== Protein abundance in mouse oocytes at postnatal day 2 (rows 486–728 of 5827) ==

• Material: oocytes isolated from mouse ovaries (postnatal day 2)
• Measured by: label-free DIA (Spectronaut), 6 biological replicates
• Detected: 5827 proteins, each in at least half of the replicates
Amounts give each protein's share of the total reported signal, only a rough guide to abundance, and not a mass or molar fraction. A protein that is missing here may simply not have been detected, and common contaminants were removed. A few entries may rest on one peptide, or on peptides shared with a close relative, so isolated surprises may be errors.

{"gene name": "Dnaja2", "name": "DnaJ homolog subfamily A member 2", "share (ppm)": 390, "found in": "6/6"}
{"gene name": "Xrcc1", "name": "DNA repair protein XRCC1", "share (ppm)": 390, "found in": "6/6"}
{"gene name": "Gart", "name": "Trifunctional purine biosynthetic protein adenosine-3", "share (ppm)": 390, "found in": "6/6"}
{"gene name": "Nudt5", "name": "ADP-sugar pyrophosphatase", "share (ppm)": 390, "found in": "6/6"}
{"gene name": "Snx2", "name": "Sorting nexin-2", "share (ppm)": 390, "found in": "6/6"}
{"gene name": "Psmd11", "name": "26S proteasome non-ATPase regulatory subunit 11", "share (ppm)": 390, "found in": "6/6"}
{"gene name": "Mcm3", "name": "DNA replication licensing factor MCM3", "share (ppm)": 390, "found in": "6/6"}
{"gene name": "Api5", "name": "Apoptosis inhibitor 5", "share (ppm)": 390, "found in": "6/6"}
{"gene name": "Vps26a", "name": "Vacuolar protein sorting-associated protein 26A", "share (ppm)": 390, "found in": "6/6"}
{"gene name": "Ccar1", "name": "Cell division cycle and apoptosis regulator protein 1", "share (ppm)": 380, "found in": "6/6"}
{"gene name": "Nsun2", "name": "RNA cytosine C(5)-methyltransferase NSUN2", "share (ppm)": 380, "found in": "6/6"}
{"gene name": "Cyb5r3", "name": "NADH-cytochrome b5 reductase 3", "share (ppm)": 380, "found in": "6/6"}
{"gene name": "Cad", "name": "Multifunctional protein CAD", "share (ppm)": 380, "found in": "6/6"}
{"gene name": "Arf4", "name": "ADP-ribosylation factor 4", "share (ppm)": 380, "found in": "6/6"}
{"gene name": "Rab2a", "name": "Ras-related protein Rab-2A", "share (ppm)": 380, "found in": "6/6"}
{"gene name": "Rcc2", "name": "Protein RCC2", "share (ppm)": 380, "found in": "6/6"}
{"gene name": "Prep", "name": "Prolyl endopeptidase", "share (ppm)": 380, "found in": "6/6"}
{"gene name": "Ndufs3", "name": "NADH dehydrogenase [ubiquinone] iron-sulfur protein 3, mitochondrial", "share (ppm)": 380, "found in": "6/6"}
{"gene name": "Aldh2", "name": "Aldehyde dehydrogenase, mitochondrial", "share (ppm)": 380, "found in": "6/6"}
{"gene name": "Pfn1", "name": "Profilin-1", "share (ppm)": 380, "found in": "6/6"}
{"gene name": "Ddost", "name": "Dolichyl-diphosphooligosaccharide--protein glycosyltransferase 48 kDa subunit", "share (ppm)": 380, "found in": "6/6"}
{"gene name": "Dctn2", "name": "Dynactin subunit 2", "share (ppm)": 380, "found in": "6/6"}
{"gene name": "Hnrnpab", "name": "Heterogeneous nuclear ribonucleoprotein A/B", "share (ppm)": 380, "found in": "6/6"}
{"gene name": "Hnrnpd", "name": "Heterogeneous nuclear ribonucleoprotein D0", "share (ppm)": 380, "found in": "6/6"}
{"gene name": "Eloc", "name": "Elongin-C", "share (ppm)": 380, "found in": "6/6"}
{"gene name": "Gyg1", "name": "Glycogenin-1", "share (ppm)": 380, "found in": "6/6"}
{"gene name": "Atp5po", "name": "ATP synthase peripheral stalk subunit OSCP, mitochondrial", "share (ppm)": 380, "found in": "6/6"}
{"gene name": "Igf2bp2", "name": "Insulin-like growth factor 2 mRNA-binding protein 2", "share (ppm)": 380, "found in": "6/6"}
{"gene name": "Sf3b2", "name": "Splicing factor 3B subunit 2", "share (ppm)": 380, "found in": "6/6"}
{"gene name": "Elob", "name": "Elongin-B", "share (ppm)": 380, "found in": "6/6"}
{"gene name": "Psmc4", "name": "26S proteasome regulatory subunit 6B", "share (ppm)": 380, "found in": "6/6"}
{"gene name": "Cops4", "name": "COP9 signalosome complex subunit 4", "share (ppm)": 380, "found in": "6/6"}
{"gene name": "Usp7", "name": "Ubiquitin carboxyl-terminal hydrolase 7", "share (ppm)": 380, "found in": "6/6"}
{"gene name": "Tkt", "name": "Transketolase", "share (ppm)": 370, "found in": "6/6"}
{"gene name": "Psmb6", "name": "Proteasome subunit beta type-6", "share (ppm)": 370, "found in": "6/6"}
{"gene name": "Mtpn", "name": "Myotrophin", "share (ppm)": 370, "found in": "6/6"}
{"gene name": "Dbi", "name": "Acyl-CoA-binding protein", "share (ppm)": 370, "found in": "6/6"}
{"gene name": "Ndufs7", "name": "NADH dehydrogenase [ubiquinone] iron-sulfur protein 7, mitochondrial", "share (ppm)": 370, "found in": "6/6"}
{"gene name": "Chchd6", "name": "MICOS complex subunit Mic25", "share (ppm)": 370, "found in": "6/6"}
{"gene name": "Prkar1a", "name": "cAMP-dependent protein kinase type I-alpha regulatory subunit", "share (ppm)": 370, "found in": "6/6"}
{"gene name": "Ndufa2", "name": "NADH dehydrogenase [ubiquinone] 1 alpha subcomplex subunit 2", "share (ppm)": 370, "found in": "6/6"}
{"gene name": "Uchl3", "name": "Ubiquitin carboxyl-terminal hydrolase isozyme L3", "share (ppm)": 370, "found in": "6/6"}
{"gene name": "Hmgcll1", "name": "3-hydroxy-3-methylglutaryl-CoA lyase, cytoplasmic", "share (ppm)": 370, "found in": "6/6"}
{"gene name": "Glmn", "name": "Glomulin", "share (ppm)": 370, "found in": "6/6"}
{"gene name": "Mat2b", "name": "Methionine adenosyltransferase 2 subunit beta", "share (ppm)": 370, "found in": "6/6"}
{"gene name": "Ranbp17", "name": "Ran-binding protein 17", "share (ppm)": 370, "found in": "6/6"}
{"gene name": "Ufc1", "name": "Ubiquitin-fold modifier-conjugating enzyme 1", "share (ppm)": 370, "found in": "6/6"}
{"gene name": "Ctsa", "name": "Lysosomal protective protein", "share (ppm)": 370, "found in": "6/6"}
{"gene name": "Cdc42", "name": "Cell division control protein 42 homolog", "share (ppm)": 370, "found in": "6/6"}
{"gene name": "Mcm6", "name": "DNA replication licensing factor MCM6", "share (ppm)": 370, "found in": "6/6"}
{"gene name": "Ndufb4", "name": "NADH dehydrogenase [ubiquinone] 1 beta subcomplex subunit 4", "share (ppm)": 370, "found in": "6/6"}
{"gene name": "Umps", "name": "Uridine 5'-monophosphate synthase", "share (ppm)": 370, "found in": "6/6"}
{"gene name": "Rab5b", "name": "Ras-related protein Rab-5B", "share (ppm)": 370, "found in": "6/6"}
{"gene name": "Ola1", "name": "Obg-like ATPase 1", "share (ppm)": 370, "found in": "6/6"}
{"gene name": "Xpo1", "name": "Exportin-1", "share (ppm)": 370, "found in": "6/6"}
{"gene name": "Safb", "name": "Scaffold attachment factor B1", "share (ppm)": 370, "found in": "6/6"}
{"gene name": "Pa2g4", "name": "Proliferation-associated protein 2G4", "share (ppm)": 370, "found in": "6/6"}
{"gene name": "Lars2", "name": "Probable leucine--tRNA ligase, mitochondrial", "share (ppm)": 370, "found in": "6/6"}
{"gene name": "Meak7", "name": "MTOR-associated protein MEAK7", "share (ppm)": 370, "found in": "6/6"}
{"gene name": "Atp6v1b2", "name": "V-type proton ATPase subunit B, brain isoform", "share (ppm)": 370, "found in": "6/6"}
{"gene name": "Naa50", "name": "N-alpha-acetyltransferase 50", "share (ppm)": 360, "found in": "6/6"}
{"gene name": "Lrrc59", "name": "Leucine-rich repeat-containing protein 59", "share (ppm)": 360, "found in": "6/6"}
{"gene name": "Ubxn1", "name": "UBX domain-containing protein 1", "share (ppm)": 360, "found in": "6/6"}
{"gene name": "Etf1", "name": "Eukaryotic peptide chain release factor subunit 1", "share (ppm)": 360, "found in": "6/6"}
{"gene name": "Idh3b", "name": "Isocitrate dehydrogenase", "share (ppm)": 360, "found in": "6/6"}
{"gene name": "Phpt1", "name": "14 kDa phosphohistidine phosphatase", "share (ppm)": 360, "found in": "6/6"}
{"gene name": "Ndufv1", "name": "NADH dehydrogenase [ubiquinone] flavoprotein 1, mitochondrial", "share (ppm)": 360, "found in": "6/6"}
{"gene name": "Usp14", "name": "Ubiquitin carboxyl-terminal hydrolase 14", "share (ppm)": 360, "found in": "6/6"}
{"gene name": "Copb2", "name": "Coatomer subunit beta'", "share (ppm)": 360, "found in": "6/6"}
{"gene name": "Epb41l2", "name": "Band 4.1-like protein 2", "share (ppm)": 350, "found in": "6/6"}
{"gene name": "Adsl", "name": "Adenylosuccinate lyase", "share (ppm)": 350, "found in": "6/6"}
{"gene name": "Sart3", "name": "Spliceosome associated factor 3, U4/U6 recycling protein", "share (ppm)": 350, "found in": "6/6"}
{"gene name": "Pcx", "name": "Pyruvate carboxylase", "share (ppm)": 350, "found in": "6/6"}
{"gene name": "Alyref", "name": "THO complex subunit 4", "share (ppm)": 350, "found in": "6/6"}
{"gene name": "Rnf114", "name": "E3 ubiquitin-protein ligase RNF114", "share (ppm)": 350, "found in": "6/6"}
{"gene name": "Kars1", "name": "Lysine--tRNA ligase", "share (ppm)": 350, "found in": "6/6"}
{"gene name": "Phgdh", "name": "D-3-phosphoglycerate dehydrogenase", "share (ppm)": 350, "found in": "6/6"}
{"gene name": "Psmd8", "name": "26S proteasome non-ATPase regulatory subunit 8", "share (ppm)": 350, "found in": "6/6"}
{"gene name": "Wdr62", "name": "WD repeat-containing protein 62", "share (ppm)": 350, "found in": "6/6"}
{"gene name": "Myh10", "name": "Myosin-10", "share (ppm)": 350, "found in": "6/6"}
{"gene name": "Rpl9", "name": "Large ribosomal subunit protein uL6", "share (ppm)": 350, "found in": "6/6"}
{"gene name": "Ppid", "name": "Peptidyl-prolyl cis-trans isomerase D", "share (ppm)": 350, "found in": "6/6"}
{"gene name": "Stat3", "name": "Signal transducer and activator of transcription 3", "share (ppm)": 350, "found in": "6/6"}
{"gene name": "Sypl1", "name": "Synaptophysin-like protein 1", "share (ppm)": 350, "found in": "6/6"}
{"gene name": "Ptma", "name": "Prothymosin alpha", "share (ppm)": 350, "found in": "6/6"}
{"gene name": "Ap2b1", "name": "AP-2 complex subunit beta", "share (ppm)": 340, "found in": "6/6"}
{"gene name": "Ssrp1", "name": "FACT complex subunit SSRP1", "share (ppm)": 340, "found in": "6/6"}
{"gene name": "Apool", "name": "MICOS complex subunit Mic27", "share (ppm)": 340, "found in": "6/6"}
{"gene name": "Ctnnbl1", "name": "Beta-catenin-like protein 1", "share (ppm)": 340, "found in": "6/6"}
{"gene name": "Prdx4", "name": "Peroxiredoxin-4", "share (ppm)": 340, "found in": "6/6"}
{"gene name": "Mphosph10", "name": "U3 small nucleolar ribonucleoprotein protein MPP10", "share (ppm)": 340, "found in": "6/6"}
{"gene name": "Psmd6", "name": "26S proteasome non-ATPase regulatory subunit 6", "share (ppm)": 340, "found in": "6/6"}
{"gene name": "Prpf8", "name": "Pre-mRNA-processing-splicing factor 8", "share (ppm)": 340, "found in": "6/6"}
{"gene name": "Rbmxl2", "name": "RNA-binding motif protein, X-linked-like 2", "share (ppm)": 340, "found in": "6/6"}
{"gene name": "Rpl17", "name": "Large ribosomal subunit protein uL22", "share (ppm)": 340, "found in": "6/6"}
{"gene name": "Snrpg", "name": "Small nuclear ribonucleoprotein G", "share (ppm)": 340, "found in": "6/6"}
{"gene name": "Uchl5", "name": "Ubiquitin carboxyl-terminal hydrolase isozyme L5", "share (ppm)": 340, "found in": "6/6"}
{"gene name": "Coro1c", "name": "Coronin-1C", "share (ppm)": 340, "found in": "6/6"}
{"gene name": "Hccs", "name": "Holocytochrome c-type synthase", "share (ppm)": 340, "found in": "6/6"}
{"gene name": "Khdrbs1", "name": "KH domain-containing, RNA-binding, signal transduction-associated protein 1", "share (ppm)": 330, "found in": "6/6"}
{"gene name": "Rpl35a", "name": "Large ribosomal subunit protein eL33", "share (ppm)": 330, "found in": "6/6"}
{"gene name": "Them4", "name": "Acyl-coenzyme A thioesterase THEM4", "share (ppm)": 330, "found in": "6/6"}
{"gene name": "Pgd", "name": "6-phosphogluconate dehydrogenase, decarboxylating", "share (ppm)": 330, "found in": "6/6"}
{"gene name": "Eras", "name": "GTPase ERas", "share (ppm)": 330, "found in": "6/6"}
{"gene name": "Hnrnph1", "name": "Heterogeneous nuclear ribonucleoprotein H", "share (ppm)": 330, "found in": "6/6"}
{"gene name": "Snrpa1", "name": "U2 small nuclear ribonucleoprotein A'", "share (ppm)": 330, "found in": "6/6"}
{"gene name": "Sacm1l", "name": "Phosphatidylinositol-3-phosphatase SAC1", "share (ppm)": 330, "found in": "6/6"}
{"gene name": "Arpc4", "name": "Actin-related protein 2/3 complex subunit 4", "share (ppm)": 330, "found in": "6/6"}
{"gene name": "Apeh", "name": "Acylamino-acid-releasing enzyme", "share (ppm)": 330, "found in": "6/6"}
{"gene name": "Lsm1", "name": "U6 snRNA-associated Sm-like protein LSm1", "share (ppm)": 330, "found in": "6/6"}
{"gene name": "Sec31a", "name": "Protein transport protein Sec31A", "share (ppm)": 330, "found in": "6/6"}
{"gene name": "Smchd1", "name": "Structural maintenance of chromosomes flexible hinge domain-containing protein 1", "share (ppm)": 330, "found in": "6/6"}
{"gene name": "Ahcyl2", "name": "Putative adenosylhomocysteinase 3", "share (ppm)": 330, "found in": "6/6"}
{"gene name": "Bnip3l", "name": "BCL2/adenovirus E1B 19 kDa protein-interacting protein 3-like", "share (ppm)": 330, "found in": "6/6"}
{"gene name": "Magoh", "name": "Protein mago nashi homolog", "share (ppm)": 330, "found in": "6/6"}
{"gene name": "Actn4", "name": "Alpha-actinin-4", "share (ppm)": 330, "found in": "6/6"}
{"gene name": "Khsrp", "name": "Far upstream element-binding protein 2", "share (ppm)": 320, "found in": "6/6"}
{"gene name": "Phex", "name": "Phosphate-regulating neutral endopeptidase PHEX", "share (ppm)": 320, "found in": "6/6"}
{"gene name": "Esd", "name": "S-formylglutathione hydrolase", "share (ppm)": 320, "found in": "6/6"}
{"gene name": "Rufy2", "name": "RUN and FYVE domain-containing protein 2", "share (ppm)": 320, "found in": "6/6"}
{"gene name": "Spcs3", "name": "Signal peptidase complex subunit 3", "share (ppm)": 320, "found in": "6/6"}
{"gene name": "Micos13", "name": "MICOS complex subunit MIC13", "share (ppm)": 320, "found in": "6/6"}
{"gene name": "Ndufa3", "name": "NADH dehydrogenase [ubiquinone] 1 alpha subcomplex subunit 3", "share (ppm)": 320, "found in": "6/6"}
{"gene name": "Uqcr10", "name": "Cytochrome b-c1 complex subunit 9", "share (ppm)": 320, "found in": "6/6"}
{"gene name": "Nars1", "name": "Asparagine--tRNA ligase, cytoplasmic", "share (ppm)": 320, "found in": "6/6"}
{"gene name": "Rpn2", "name": "Dolichyl-diphosphooligosaccharide--protein glycosyltransferase subunit 2", "share (ppm)": 320, "found in": "6/6"}
{"gene name": "Pcna", "name": "Proliferating cell nuclear antigen", "share (ppm)": 320, "found in": "6/6"}
{"gene name": "Syncrip", "name": "Heterogeneous nuclear ribonucleoprotein Q", "share (ppm)": 320, "found in": "6/6"}
{"gene name": "Srm", "name": "Spermidine synthase", "share (ppm)": 320, "found in": "6/6"}
{"gene name": "Pfdn6", "name": "Prefoldin subunit 6", "share (ppm)": 320, "found in": "6/6"}
{"gene name": "Zfp386", "name": "Zinc finger protein 386 (Kruppel-like)", "share (ppm)": 320, "found in": "6/6"}
{"gene name": "Cox7a2", "name": "Cytochrome c oxidase subunit 7A2, mitochondrial", "share (ppm)": 310, "found in": "6/6"}
{"gene name": "Ddx23", "name": "RNA helicase", "share (ppm)": 310, "found in": "6/6"}
{"gene name": "Tm9sf2", "name": "Transmembrane 9 superfamily member 2", "share (ppm)": 310, "found in": "6/6"}
{"gene name": "Gm21992", "name": "Predicted gene 21992", "share (ppm)": 310, "found in": "6/6"}
{"gene name": "Gfm1", "name": "Elongation factor G, mitochondrial", "share (ppm)": 310, "found in": "6/6"}
{"gene name": "Tpt1", "name": "Translationally-controlled tumor protein", "share (ppm)": 310, "found in": "6/6"}
{"gene name": "Psip1", "name": "PC4 and SFRS1-interacting protein", "share (ppm)": 310, "found in": "6/6"}
{"gene name": "Dhx9", "name": "RNA helicase", "share (ppm)": 310, "found in": "6/6"}
{"gene name": "Ppp1r7", "name": "Protein phosphatase 1 regulatory subunit 7", "share (ppm)": 310, "found in": "6/6"}
{"gene name": "Pfdn2", "name": "Prefoldin subunit 2", "share (ppm)": 310, "found in": "6/6"}
{"gene name": "Anapc5", "name": "Anaphase-promoting complex subunit 5", "share (ppm)": 310, "found in": "6/6"}
{"gene name": "Scamp1", "name": "Secretory carrier-associated membrane protein 1", "share (ppm)": 310, "found in": "6/6"}
{"gene name": "Eif3l", "name": "Eukaryotic translation initiation factor 3 subunit L", "share (ppm)": 310, "found in": "6/6"}
{"gene name": "Tdrd1", "name": "Tudor domain-containing protein 1", "share (ppm)": 310, "found in": "6/6"}
{"gene name": "Ccnb1", "name": "G2/mitotic-specific cyclin-B1", "share (ppm)": 310, "found in": "6/6"}
{"gene name": "Ktn1", "name": "Kinectin", "share (ppm)": 310, "found in": "6/6"}
{"gene name": "Micos10", "name": "MICOS complex subunit Mic10", "share (ppm)": 310, "found in": "6/6"}
{"gene name": "Eif2a", "name": "Eukaryotic translation initiation factor 2A", "share (ppm)": 310, "found in": "6/6"}
{"gene name": "Sumo3", "name": "Small ubiquitin-related modifier 3", "share (ppm)": 310, "found in": "6/6"}
{"gene name": "Clpb", "name": "Mitochondrial disaggregase", "share (ppm)": 300, "found in": "6/6"}
{"gene name": "Abce1", "name": "ATP-binding cassette sub-family E member 1", "share (ppm)": 300, "found in": "6/6"}
{"gene name": "Gars1", "name": "Glycine--tRNA ligase", "share (ppm)": 300, "found in": "6/6"}
{"gene name": "Eefsec", "name": "Selenocysteine-specific elongation factor", "share (ppm)": 300, "found in": "6/6"}
{"gene name": "Edc4", "name": "Enhancer of mRNA-decapping protein 4", "share (ppm)": 300, "found in": "6/6"}
{"gene name": "Uqcrb", "name": "Cytochrome b-c1 complex subunit 7", "share (ppm)": 300, "found in": "6/6"}
{"gene name": "Snx3", "name": "Sorting nexin-3", "share (ppm)": 300, "found in": "6/6"}
{"gene name": "Bpnt1", "name": "3'(2'),5'-bisphosphate nucleotidase 1", "share (ppm)": 300, "found in": "6/6"}
{"gene name": "Farsb", "name": "Phenylalanine--tRNA ligase beta subunit", "share (ppm)": 300, "found in": "6/6"}
{"gene name": "Timm50", "name": "Mitochondrial import inner membrane translocase subunit TIM50", "share (ppm)": 300, "found in": "6/6"}
{"gene name": "Timm9", "name": "Mitochondrial import inner membrane translocase subunit Tim9", "share (ppm)": 300, "found in": "6/6"}
{"gene name": "Ube2l3", "name": "Ubiquitin-conjugating enzyme E2 L3", "share (ppm)": 300, "found in": "6/6"}
{"gene name": "Nhp2", "name": "H/ACA ribonucleoprotein complex subunit 2", "share (ppm)": 300, "found in": "6/6"}
{"gene name": "Chmp4b", "name": "Charged multivesicular body protein 4b", "share (ppm)": 300, "found in": "6/6"}
{"gene name": "Ube2v2", "name": "Ubiquitin-conjugating enzyme E2 variant 2", "share (ppm)": 300, "found in": "6/6"}
{"gene name": "Carnmt1", "name": "Carnosine N-methyltransferase", "share (ppm)": 300, "found in": "6/6"}
{"gene name": "Timm44", "name": "Mitochondrial import inner membrane translocase subunit TIM44", "share (ppm)": 300, "found in": "6/6"}
{"gene name": "Wdr18", "name": "WD repeat-containing protein 18", "share (ppm)": 300, "found in": "6/6"}
{"gene name": "Bax", "name": "Apoptosis regulator BAX", "share (ppm)": 300, "found in": "6/6"}
{"gene name": "Kit", "name": "Mast/stem cell growth factor receptor Kit", "share (ppm)": 300, "found in": "6/6"}
{"gene name": "Ndufb6", "name": "NADH dehydrogenase [ubiquinone] 1 beta subcomplex subunit 6", "share (ppm)": 290, "found in": "6/6"}
{"gene name": "Ppa1", "name": "Inorganic pyrophosphatase", "share (ppm)": 290, "found in": "6/6"}
{"gene name": "Tada2a", "name": "Transcriptional adapter 2-alpha", "share (ppm)": 290, "found in": "6/6"}
{"gene name": "Cyria", "name": "CYFIP-related Rac1 interactor A", "share (ppm)": 290, "found in": "6/6"}
{"gene name": "Cirbp", "name": "Cold-inducible RNA-binding protein", "share (ppm)": 290, "found in": "6/6"}
{"gene name": "Xrcc6", "name": "X-ray repair cross-complementing protein 6", "share (ppm)": 290, "found in": "6/6"}
{"gene name": "Samm50", "name": "Sorting and assembly machinery component 50 homolog", "share (ppm)": 290, "found in": "6/6"}
{"gene name": "Pls1", "name": "Plastin-1", "share (ppm)": 290, "found in": "6/6"}
{"gene name": "Tomm70", "name": "Mitochondrial import receptor subunit TOM70", "share (ppm)": 290, "found in": "6/6"}
{"gene name": "Ndufb3", "name": "NADH dehydrogenase [ubiquinone] 1 beta subcomplex subunit 3", "share (ppm)": 290, "found in": "6/6"}
{"gene name": "Topaz1", "name": "Protein TOPAZ1", "share (ppm)": 290, "found in": "5/6"}
{"gene name": "Vars1", "name": "Valine--tRNA ligase", "share (ppm)": 290, "found in": "6/6"}
{"gene name": "Npm3", "name": "Nucleoplasmin-3", "share (ppm)": 290, "found in": "6/6"}
{"gene name": "Wasl", "name": "Actin nucleation-promoting factor WASL", "share (ppm)": 290, "found in": "6/6"}
{"gene name": "Atxn10", "name": "Ataxin-10", "share (ppm)": 290, "found in": "6/6"}
{"gene name": "Fus", "name": "RNA-binding protein FUS", "share (ppm)": 290, "found in": "6/6"}
{"gene name": "Matr3", "name": "Matrin-3", "share (ppm)": 290, "found in": "6/6"}
{"gene name": "Usp9x", "name": "Ubiquitinyl hydrolase 1", "share (ppm)": 290, "found in": "6/6"}
{"gene name": "Psmc6", "name": "26S proteasome regulatory subunit 10B", "share (ppm)": 290, "found in": "6/6"}
{"gene name": "Ckb", "name": "Creatine kinase B-type", "share (ppm)": 290, "found in": "6/6"}
{"gene name": "Cul3", "name": "Cullin-3", "share (ppm)": 290, "found in": "6/6"}
{"gene name": "Hdac2", "name": "Histone deacetylase 2", "share (ppm)": 290, "found in": "6/6"}
{"gene name": "Srsf9", "name": "Serine/arginine-rich splicing factor 9", "share (ppm)": 290, "found in": "6/6"}
{"gene name": "Tars1", "name": "Threonine--tRNA ligase 1, cytoplasmic", "share (ppm)": 290, "found in": "6/6"}
{"gene name": "Ybx3", "name": "Y-box-binding protein 3", "share (ppm)": 290, "found in": "6/6"}
{"gene name": "Serbp1", "name": "SERPINE1 mRNA-binding protein 1", "share (ppm)": 280, "found in": "6/6"}
{"gene name": "Cmas", "name": "N-acylneuraminate cytidylyltransferase", "share (ppm)": 280, "found in": "6/6"}
{"gene name": "Ndufa9", "name": "NADH dehydrogenase [ubiquinone] 1 alpha subcomplex subunit 9, mitochondrial", "share (ppm)": 280, "found in": "6/6"}
{"gene name": "Fahd2a", "name": "Oxaloacetate tautomerase Fahd2a, mitochondrial", "share (ppm)": 280, "found in": "6/6"}
{"gene name": "Copb1", "name": "Coatomer subunit beta", "share (ppm)": 280, "found in": "6/6"}
{"gene name": "Atp6v1c1", "name": "V-type proton ATPase subunit C 1", "share (ppm)": 280, "found in": "6/6"}
{"gene name": "Rab1a", "name": "Ras-related protein Rab-1A", "share (ppm)": 280, "found in": "6/6"}
{"gene name": "Dbnl", "name": "Drebrin-like protein", "share (ppm)": 280, "found in": "6/6"}
{"gene name": "Haus6", "name": "HAUS augmin-like complex, subunit 6", "share (ppm)": 280, "found in": "6/6"}
{"gene name": "Hspa4l", "name": "Heat shock 70 kDa protein 4L", "share (ppm)": 280, "found in": "6/6"}
{"gene name": "G3bp1", "name": "Ras GTPase-activating protein-binding protein 1", "share (ppm)": 280, "found in": "6/6"}
{"gene name": "Fkbp2", "name": "Peptidyl-prolyl cis-trans isomerase FKBP2", "share (ppm)": 280, "found in": "6/6"}
{"gene name": "Copg1", "name": "Coatomer subunit gamma-1", "share (ppm)": 280, "found in": "6/6"}
{"gene name": "Atp5pf", "name": "ATP synthase peripheral stalk subunit F6, mitochondrial", "share (ppm)": 280, "found in": "6/6"}
{"gene name": "Snd1", "name": "Staphylococcal nuclease domain-containing protein 1", "share (ppm)": 280, "found in": "6/6"}
{"gene name": "Mdc1", "name": "Mediator of DNA damage checkpoint protein 1", "share (ppm)": 280, "found in": "6/6"}
{"gene name": "Srrm2", "name": "Serine/arginine repetitive matrix protein 2", "share (ppm)": 280, "found in": "6/6"}
{"gene name": "Hnrnpdl", "name": "Heterogeneous nuclear ribonucleoprotein D-like", "share (ppm)": 280, "found in": "6/6"}
{"gene name": "Rps14", "name": "Small ribosomal subunit protein uS11", "share (ppm)": 280, "found in": "6/6"}
{"gene name": "Pdcd4", "name": "Programmed cell death protein 4", "share (ppm)": 280, "found in": "6/6"}
{"gene name": "Tpd52", "name": "Tumor protein D52", "share (ppm)": 280, "found in": "6/6"}
{"gene name": "Nlrp14", "name": "NACHT, LRR and PYD domains-containing protein 14", "share (ppm)": 280, "found in": "6/6"}
{"gene name": "Naa15", "name": "N-alpha-acetyltransferase 15, NatA auxiliary subunit", "share (ppm)": 280, "found in": "6/6"}
{"gene name": "Rcc1", "name": "Regulator of chromosome condensation", "share (ppm)": 280, "found in": "6/6"}
{"gene name": "Cops8", "name": "COP9 signalosome complex subunit 8", "share (ppm)": 280, "found in": "6/6"}
{"gene name": "Cdc5l", "name": "Cell division cycle 5-like protein", "share (ppm)": 280, "found in": "6/6"}
{"gene name": "Eif3d", "name": "Eukaryotic translation initiation factor 3 subunit D", "share (ppm)": 270, "found in": "6/6"}
{"gene name": "Ubap2", "name": "Ubiquitin-associated protein 2", "share (ppm)": 270, "found in": "6/6"}
{"gene name": "Eif4g2", "name": "Eukaryotic translation initiation factor 4 gamma 2", "share (ppm)": 270, "found in": "6/6"}
{"gene name": "Vma22", "name": "Vacuolar ATPase assembly protein VMA22", "share (ppm)": 270, "found in": "6/6"}
{"gene name": "Vta1", "name": "Vacuolar protein sorting-associated protein VTA1 homolog", "share (ppm)": 270, "found in": "6/6"}
{"gene name": "Guf1", "name": "Translation factor Guf1, mitochondrial", "share (ppm)": 270, "found in": "6/6"}
{"gene name": "Ndufb10", "name": "NADH dehydrogenase [ubiquinone] 1 beta subcomplex subunit 10", "share (ppm)": 270, "found in": "6/6"}
{"gene name": "Ttll12", "name": "Tubulin--tyrosine ligase-like protein 12", "share (ppm)": 270, "found in": "6/6"}
{"gene name": "Tomm34", "name": "Mitochondrial import receptor subunit TOM34", "share (ppm)": 270, "found in": "6/6"}
{"gene name": "Lsm7", "name": "U6 snRNA-associated Sm-like protein LSm7", "share (ppm)": 270, "found in": "6/6"}
{"gene name": "Gpn1", "name": "GPN-loop GTPase 1", "share (ppm)": 270, "found in": "6/6"}
{"gene name": "Gar1", "name": "H/ACA ribonucleoprotein complex subunit 1", "share (ppm)": 270, "found in": "6/6"}
{"gene name": "Eef1b", "name": "Elongation factor 1-beta", "share (ppm)": 270, "found in": "6/6"}
{"gene name": "Cyrib", "name": "CYFIP-related Rac1 interactor B", "share (ppm)": 270, "found in": "6/6"}
{"gene name": "Snrpe", "name": "Small nuclear ribonucleoprotein E", "share (ppm)": 270, "found in": "6/6"}
{"gene name": "Mthfd1l", "name": "Monofunctional C1-tetrahydrofolate synthase, mitochondrial", "share (ppm)": 270, "found in": "6/6"}
{"gene name": "Myef2", "name": "Myelin expression factor 2", "share (ppm)": 270, "found in": "6/6"}
{"gene name": "Eif3f", "name": "Eukaryotic translation initiation factor 3 subunit F", "share (ppm)": 270, "found in": "6/6"}
{"gene name": "Cops2", "name": "COP9 signalosome complex subunit 2", "share (ppm)": 270, "found in": "6/6"}
{"gene name": "Sar1a", "name": "GTP-binding protein SAR1a", "share (ppm)": 270, "found in": "6/6"}
{"gene name": "Vbp1", "name": "Prefoldin subunit 3", "share (ppm)": 270, "found in": "6/6"}
{"gene name": "Impdh1", "name": "Inosine-5'-monophosphate dehydrogenase 1", "share (ppm)": 270, "found in": "6/6"}